# PI4K2B (Phosphatidylinositol 4-kinase type 2), Sus scrofa

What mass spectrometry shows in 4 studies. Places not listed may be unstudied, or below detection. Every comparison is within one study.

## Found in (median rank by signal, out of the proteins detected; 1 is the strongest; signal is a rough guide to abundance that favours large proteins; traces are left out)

anterior pituitary cells	rank 2700 of 6400 (1 study)
pancreas	rank 4300 of 6500 (2 studies, 4100 to 4400)
pancreatic ductal organoids	rank 5500 of 8300 (1 study)